Lysine-specific demethylase 5D (Kdm5d) in Mus musculus [Q62240]

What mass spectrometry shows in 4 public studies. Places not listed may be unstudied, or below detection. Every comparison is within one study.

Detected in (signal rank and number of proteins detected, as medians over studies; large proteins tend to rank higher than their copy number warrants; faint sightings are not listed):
- small intestine: rank 3200 of 6900 (1 study)
- striatum: rank 4600 of 7800 (1 study)

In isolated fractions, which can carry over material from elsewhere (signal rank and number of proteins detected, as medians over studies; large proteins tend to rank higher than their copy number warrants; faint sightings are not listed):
- hippocampus, synaptic membranes: rank 720 of 2900 (1 study)

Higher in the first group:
- activated vs naive, in primary B cells from mouse lymph nodes: 2-fold (n=3)